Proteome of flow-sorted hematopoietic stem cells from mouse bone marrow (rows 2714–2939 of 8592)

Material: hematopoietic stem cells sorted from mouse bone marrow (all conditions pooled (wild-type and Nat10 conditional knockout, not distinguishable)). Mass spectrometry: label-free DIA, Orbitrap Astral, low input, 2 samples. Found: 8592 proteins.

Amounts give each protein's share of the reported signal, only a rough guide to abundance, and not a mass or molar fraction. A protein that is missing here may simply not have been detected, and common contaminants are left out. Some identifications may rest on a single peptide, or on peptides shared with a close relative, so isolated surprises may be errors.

2714. S-adenosylhomocysteine hydrolase-like protein 1 (Ahcyl1) [57 ppm]
2715. Large ribosomal subunit protein uL11m (Mrpl11) [57 ppm]
2716. Histone-lysine N-methyltransferase 2C (Kmt2c) [57 ppm]
2717. Four and a half LIM domains protein 1 (Fhl1) [57 ppm]
2718. Nucleoside diphosphate kinase, mitochondrial (Nme4) [57 ppm]
2719. Kinesin light chain 1 (Klc1) [57 ppm]
2720. CCAAT/enhancer-binding protein zeta (Cebpz) [57 ppm]
2721. Striatin (Strn) [57 ppm]
2722. Ubiquitin-conjugating enzyme E2 J1 (Ube2j1) [57 ppm]
2723. Glia maturation factor beta (Gmfb) [57 ppm]
2724. Phospholipid-transporting ATPase 11C (Atp11c) [57 ppm]
2725. Heat shock protein beta-1 (Hspb1) [57 ppm]
2726. Cyclin-dependent kinase 6 (Cdk6) [57 ppm]
2727. F-box/LRR-repeat protein 20 (Fbxl20) [57 ppm]
2728. Guanine nucleotide-binding protein subunit alpha-11 (Gna11) [57 ppm]
2729. U6 snRNA-associated Sm-like protein LSm8 (Lsm8) [57 ppm]
2730. Ubiquitin carboxyl-terminal hydrolase 24 (Usp24) [57 ppm]
2731. Sentrin-specific protease 1 (Senp1) [57 ppm]
2732. Retinoic acid receptor RXR-alpha (Rxra) [57 ppm]
2733. Farnesyl pyrophosphate synthase (Fdps) [57 ppm]
2734. Mothers against decapentaplegic homolog 5 (Smad5) [57 ppm]
2735. ADP-ribosylation factor GTPase-activating protein 2 (Arfgap2) [56 ppm]
2736. Exostosin-2 (Ext2) [56 ppm]
2737. Anaphase-promoting complex subunit 10 (Anapc10) [56 ppm]
2738. BAG family molecular chaperone regulator 1 (Bag1) [56 ppm]
2739. Peroxisomal acyl-coenzyme A oxidase 1 (Acox1) [56 ppm]
2740. Beta-arrestin-2 (Arrb2) [56 ppm]
2741. Apoptosis-associated speck-like protein containing a CARD (Pycard) [56 ppm]
2742. Oxysterol-binding protein 1 (Osbp) [56 ppm]
2743. Spectrin beta chain, erythrocytic (Sptb) [56 ppm]
2744. WD repeat-containing protein 5 (Wdr5) [56 ppm]
2745. Phosphatidylinositol 5-phosphate 4-kinase type-2 alpha (Pip4k2a) [56 ppm]
2746. Prostaglandin E synthase 2 (Ptges2) [56 ppm]
2747. Protein transport protein Sec61 subunit gamma (Sec61g) [56 ppm]
2748. Endoplasmic reticulum junction formation protein lunapark (Lnpk) [56 ppm]
2749. Protein C19orf12 homolog (Q8WUR0) [56 ppm]
2750. ATP-binding cassette sub-family B member 10, mitochondrial (Abcb10) [56 ppm]
2751. Inhibitor of nuclear factor kappa-B kinase-interacting protein (Ikbip) [56 ppm]
2752. Nucleolar complex protein 4 homolog (Noc4l) [56 ppm]
2753. ADP-ribosylation factor 2 (Arf2) [56 ppm]
2754. Nuclear protein localization protein 4 homolog (Nploc4) [56 ppm]
2755. Arf-GAP with coiled-coil, ANK repeat and PH domain-containing protein 2 (Acap2) [56 ppm]
2756. Ribosomal protein S6 kinase alpha-5 (Rps6ka5) [56 ppm]
2757. Armadillo repeat-containing protein 1 (Armc1) [56 ppm]
2758. Acylamino-acid-releasing enzyme (Apeh) [56 ppm]
2759. ATP-dependent RNA helicase DHX8 (Dhx8) [56 ppm]
2760. Probable glutathione peroxidase 8 (Gpx8) [56 ppm]
2761. Protein FAM3C (Fam3c) [56 ppm]
2762. Biorientation of chromosomes in cell division protein 1-like 1 (Bod1l) [56 ppm]
2763. ATP-dependent RNA helicase DDX54 (Ddx54) [56 ppm]
2764. Protein FAM136A (Fam136a) [56 ppm]
2765. Intercellular adhesion molecule 1 (Icam1) [56 ppm]
2766. Nuclear factor 1 B-type (Nfib) [55 ppm]
2767. Receptor-interacting serine/threonine-protein kinase 1 (Ripk1) [55 ppm]
2768. Neprilysin (Mme) [55 ppm]
2769. Protein virilizer homolog (Virma) [55 ppm]
2770. Protein kinase C beta type (Prkcb) [55 ppm]
2771. Atrial natriuretic peptide receptor 1 (Npr1) [55 ppm]
2772. U6 snRNA-associated Sm-like protein LSm6 (Lsm6) [55 ppm]
2773. Vitamin K-dependent gamma-carboxylase (Ggcx) [55 ppm]
2774. 2',3'-cyclic-nucleotide 3'-phosphodiesterase (Cnp) [55 ppm]
2775. RING-type E3 ubiquitin-protein ligase PPIL2 (Ppil2) [55 ppm]
2776. Probable arginine--tRNA ligase, mitochondrial (Rars2) [55 ppm]
2777. Intermembrane lipid transfer protein VPS13A (Vps13a) [55 ppm]
2778. Zinc finger protein 148 (Znf148) [55 ppm]
2779. Protein HIRA (Hira) [55 ppm]
2780. Protein misato homolog 1 (Msto1) [55 ppm]
2781. Protein argonaute-2 (Ago2) [55 ppm]
2782. Gamma-adducin (Add3) [55 ppm]
2783. Uridine phosphorylase 1 (Upp1) [55 ppm]
2784. Serine/threonine-protein phosphatase 2A 56 kDa regulatory subunit epsilon isoform (Ppp2r5e) [55 ppm]
2785. DENN domain-containing protein 1A (Dennd1a) [55 ppm]
2786. Large ribosomal subunit protein bL19m (Mrpl19) [55 ppm]
2787. Zinc finger protein 592 (Znf592) [55 ppm]
2788. Menin (Men1) [55 ppm]
2789. Pachytene checkpoint protein 2 homolog (Trip13) [55 ppm]
2790. Mitogen-activated protein kinase kinase kinase kinase 5 (Map4k5) [55 ppm]
2791. Uridine-cytidine kinase 2 (Uck2) [55 ppm]
2792. Nuclear nucleic acid-binding protein C1D (C1d) [55 ppm]
2793. Disks large-associated protein 5 (Dlgap5) [55 ppm]
2794. Glycosylated lysosomal membrane protein (Glmp) [55 ppm]
2795. Thioredoxin reductase-like selenoprotein T (Selenot) [55 ppm]
2796. Signal recognition particle 9 kDa protein (Srp9) [55 ppm]
2797. Suppressor of SWI4 1 homolog (Ppan) [55 ppm]
2798. Integrin beta-6 (Itgb6) [55 ppm]
2799. 4-aminobutyrate aminotransferase, mitochondrial (Abat) [55 ppm]
2800. Serine/threonine-protein phosphatase 2A 56 kDa regulatory subunit gamma isoform (Ppp2r5c) [55 ppm]
2801. Glutaredoxin-related protein 5, mitochondrial (Glrx5) [55 ppm]
2802. Solute carrier family 12 member 6 (Slc12a6) [55 ppm]
2803. taurus) 9 kDa protein (ENSEMBL:ENSBTAP00000038329) [55 ppm]
2804. Enhancer of mRNA-decapping protein 3 (Edc3) [55 ppm]
2805. Matrix-remodeling-associated protein 7 (Mxra7) [55 ppm]
2806. mRNA export factor (Rae1) [55 ppm]
2807. Inverted formin-2 (Inf2) [55 ppm]
2808. Dimethyladenosine transferase (Dimt1) [54 ppm]
2809. Low affinity immunoglobulin gamma Fc region receptor II (Fcgr2) [54 ppm]
2810. Condensin complex subunit 1 (Ncapd2) [54 ppm]
2811. Choline/ethanolamine kinase (Chkb) [54 ppm]
2812. WD repeat- and FYVE domain-containing protein 4 (Wdfy4) [54 ppm]
2813. Methyl-CpG-binding domain protein 1 (Mbd1) [54 ppm]
2814. Myotrophin (Mtpn) [54 ppm]
2815. EKC/KEOPS complex subunit Lage3 (Lage3) [54 ppm]
2816. Protein KTI12 homolog (Kti12) [54 ppm]
2817. GDP-fucose protein O-fucosyltransferase 1 (Pofut1) [54 ppm]
2818. Glucosamine-6-phosphate deaminase 1 (Gnpda1) [54 ppm]
2819. Histone-lysine N-methyltransferase SUV39H1 (Suv39h1) [54 ppm]
2820. Pre-B-cell leukemia transcription factor 1 (Pbx1) [54 ppm]
2821. Lymphocyte-specific helicase (Hells) [54 ppm]
2822. V-type proton ATPase subunit S1 (Atp6ap1) [54 ppm]
2823. Ubiquitin carboxyl-terminal hydrolase isozyme L3 (Uchl3) [54 ppm]
2824. Lysine-specific demethylase 2A (Kdm2a) [54 ppm]
2825. OTU domain-containing protein 4 (Otud4) [54 ppm]
2826. Pseudouridylate synthase PUS7L (Pus7l) [54 ppm]
2827. Gamma-glutamylcyclotransferase (Ggct) [54 ppm]
2828. Large ribosomal subunit protein uL23m (Mrpl23) [54 ppm]
2829. Volume-regulated anion channel subunit LRRC8C (Lrrc8c) [54 ppm]
2830. ER membrane protein complex subunit 5 (Mmgt1) [54 ppm]
2831. IgG receptor FcRn large subunit p51 (Fcgrt) [54 ppm]
2832. Polycomb protein EED (Eed) [54 ppm]
2833. VPS35 endosomal protein-sorting factor-like (Vps35l) [53 ppm]
2834. Nucleolar protein 10 (Nol10) [53 ppm]
2835. Large subunit GTPase 1 homolog (Lsg1) [53 ppm]
2836. Bromodomain-containing protein 2 (Brd2) [53 ppm]
2837. Protein farnesyltransferase/geranylgeranyltransferase type-1 subunit alpha (Fnta) [53 ppm]
2838. m-AAA protease-interacting protein 1, mitochondrial (Maip1) [53 ppm]
2839. 1-phosphatidylinositol 4,5-bisphosphate phosphodiesterase gamma-1 (Plcg1) [53 ppm]
2840. Alpha-1,3/1,6-mannosyltransferase ALG2 (Alg2) [53 ppm]
2841. IQ motif and SEC7 domain-containing protein 1 (Iqsec1) [53 ppm]
2842. Leukotriene-B4 omega-hydroxylase 3 (Cyp4f14) [53 ppm]
2843. Zinc finger protein ZPR1 (Zpr1) [53 ppm]
2844. Ubiquitin-like-conjugating enzyme ATG3 (Atg3) [53 ppm]
2845. Acyl-coenzyme A diphosphatase NUDT19 (Nudt19) [53 ppm]
2846. START domain-containing protein 10 (Stard10) [53 ppm]
2847. Ubiquinone biosynthesis monooxygenase COQ6, mitochondrial (Coq6) [53 ppm]
2848. Peptidyl-prolyl cis-trans isomerase FKBP8 (Fkbp8) [53 ppm]
2849. Phospholipid scramblase 3 (Plscr3) [53 ppm]
2850. THO complex subunit 7 homolog (Thoc7) [53 ppm]
2851. NADH dehydrogenase [ubiquinone] 1 alpha subcomplex assembly factor 2 (Ndufaf2) [53 ppm]
2852. SWI/SNF-related matrix-associated actin-dependent regulator of chromatin subfamily A member 1 (Smarca1) [53 ppm]
2853. tRNA-splicing endonuclease subunit Sen34 (Tsen34) [53 ppm]
2854. N-myc-interactor (Nmi) [53 ppm]
2855. WD repeat-containing protein 75 (Wdr75) [53 ppm]
2856. Large ribosomal subunit protein uL13m (Mrpl13) [53 ppm]
2857. General transcription factor 3C polypeptide 2 (Gtf3c2) [53 ppm]
2858. Adhesion G protein-coupled receptor G3 (Adgrg3) [53 ppm]
2859. Galactocerebrosidase (Galc) [53 ppm]
2860. H-2 class II histocompatibility antigen gamma chain (Cd74) [53 ppm]
2861. Enoyl-[acyl-carrier-protein] reductase, mitochondrial (Mecr) [53 ppm]
2862. Ectonucleoside triphosphate diphosphohydrolase 1 (Entpd1) [53 ppm]
2863. U3 small nucleolar RNA-associated protein 4 homolog (Utp4) [53 ppm]
2864. Eukaryotic translation initiation factor 4E type 3 (Eif4e3) [53 ppm]
2865. Thiamine pyrophosphokinase 1 (Tpk1) [53 ppm]
2866. Palmitoyltransferase ZDHHC13 (Zdhhc13) [52 ppm]
2867. Prostaglandin E synthase (Ptges) [52 ppm]
2868. U8 snoRNA-decapping enzyme (Nudt16) [52 ppm]
2869. NADH dehydrogenase [ubiquinone] 1 subunit C2 (Ndufc2) [52 ppm]
2870. D-glutamate cyclase, mitochondrial (Dglucy) [52 ppm]
2871. Caspase-6 (Casp6) [52 ppm]
2872. ATP-binding cassette sub-family C member 3 (Abcc3) [52 ppm]
2873. Prolyl 3-hydroxylase 1 (P3h1) [52 ppm]
2874. ADP-ribosylation factor-like protein 8A (Arl8a) [52 ppm]
2875. CCR4-NOT transcription complex subunit 2 (Cnot2) [52 ppm]
2876. Cathelicidin antimicrobial peptide (Camp) [52 ppm]
2877. Monocarboxylate transporter 1 (Slc16a1) [52 ppm]
2878. Mannosyl-oligosaccharide 1,2-alpha-mannosidase IB (Man1a2) [52 ppm]
2879. Chromosome alignment-maintaining phosphoprotein 1 (Champ1) [52 ppm]
2880. Carnitine O-acetyltransferase (Crat) [52 ppm]
2881. Guanine nucleotide-binding protein subunit alpha-12 (Gna12) [52 ppm]
2882. Proteasome inhibitor PI31 subunit (Psmf1) [52 ppm]
2883. Type 1 phosphatidylinositol 4,5-bisphosphate 4-phosphatase (Pip4p1) [52 ppm]
2884. Ribonuclease P protein subunit p25-like protein (Rpp25l) [52 ppm]
2885. Nucleoporin NDC1 (Ndc1) [52 ppm]
2886. Mediator of RNA polymerase II transcription subunit 14 (Med14) [52 ppm]
2887. Lysophosphatidylcholine acyltransferase 1 (Lpcat1) [52 ppm]
2888. DET1- and DDB1-associated protein 1 (Dda1) [52 ppm]
2889. Homer protein homolog 3 (Homer3) [52 ppm]
2890. Small ribosomal subunit protein uS2m (Mrps2) [52 ppm]
2891. Oxaloacetate tautomerase Fahd2a, mitochondrial (Fahd2a) [52 ppm]
2892. Cotranscriptional regulator ARB2A (Arb2a) [52 ppm]
2893. TraB domain-containing protein (Trabd) [52 ppm]
2894. BCL11 transcription factor A (Bcl11a) [52 ppm]
2895. Probable ATP-dependent RNA helicase DDX52 (Ddx52) [52 ppm]
2896. Small ribosomal subunit protein mS33 (Mrps33) [52 ppm]
2897. Dehydrogenase/reductase SDR family member 7B (Dhrs7b) [52 ppm]
2898. Cohesin subunit SA-2 (Stag2) [52 ppm]
2899. Guanine nucleotide-binding protein G(I)/G(S)/G(O) subunit gamma-5 (Gng5) [52 ppm]
2900. DnaJ homolog subfamily B member 6 (Dnajb6) [51 ppm]
2901. Ras-related protein Rab-3D (Rab3d) [51 ppm]
2902. Uroporphyrinogen decarboxylase (Urod) [51 ppm]
2903. Disheveled-associated activator of morphogenesis 1 (Daam1) [51 ppm]
2904. Renin receptor (Atp6ap2) [51 ppm]
2905. Nischarin (Nisch) [51 ppm]
2906. Focal adhesion kinase 1 (Ptk2) [51 ppm]
2907. Splicing factor YJU2 (Yju2) [51 ppm]
2908. Large ribosomal subunit protein bL21m (Mrpl21) [51 ppm]
2909. Cation-independent mannose-6-phosphate receptor (Igf2r) [51 ppm]
2910. ATP-dependent translocase ABCB1 (Abcb1b) [51 ppm]
2911. 3-oxoacyl-[acyl-carrier-protein] reductase (Cbr4) [51 ppm]
2912. Lymphocyte cytosolic protein 2 (Lcp2) [51 ppm]
2913. 7SK snRNA methylphosphate capping enzyme (Mepce) [51 ppm]
2914. NudC domain-containing protein 1 (Nudcd1) [51 ppm]
2915. NADH dehydrogenase [ubiquinone] 1 alpha subcomplex assembly factor 3 (Ndufaf3) [51 ppm]
2916. Nucleolar complex protein 3 homolog (Noc3l) [51 ppm]
2917. Queuine tRNA-ribosyltransferase catalytic subunit 1 (Qtrt1) [51 ppm]
2918. Nuclear envelope pore membrane protein POM 121 (Pom121) [51 ppm]
2919. ADP-ribose glycohydrolase OARD1 (Oard1) [51 ppm]
2920. Transmembrane emp24 domain-containing protein 2 (Tmed2) [51 ppm]
2921. Gem-associated protein 5 (Gemin5) [51 ppm]
2922. Alpha-(1,6)-fucosyltransferase (Fut8) [51 ppm]
2923. WW domain-binding protein 2 (Wbp2) [51 ppm]
2924. UBX domain-containing protein 7 (Ubxn7) [51 ppm]
2925. Granzyme B(G,H) (Gzmb) [51 ppm]
2926. Protein transport protein Sec23A (Sec23a) [51 ppm]
2927. Nucleolar protein 16 (Nop16) [51 ppm]
2928. Eosinophil peroxidase (Epx) [51 ppm]
2929. Haloacid dehalogenase-like hydrolase domain-containing 5 (Hdhd5) [51 ppm]
2930. Protein O-GlcNAcase (Oga) [51 ppm]
2931. UPF0696 protein C11orf68 homolog (Bles03) [51 ppm]
2932. PSME3-interacting protein (Psme3ip1) [51 ppm]
2933. Mediator of RNA polymerase II transcription subunit 24 (Med24) [51 ppm]
2934. Ubiquitin-conjugating enzyme E2 G1 (Ube2g1) [51 ppm]
2935. Cerebellar degeneration-related protein 2-like (Cdr2l) [51 ppm]
2936. PAT complex subunit CCDC47 (Ccdc47) [51 ppm]
2937. La-related protein 1 (Larp1) [51 ppm]
2938. Tumor protein D52 (Tpd52) [51 ppm]
2939. Lysine-specific demethylase 3B (Kdm3b) [51 ppm]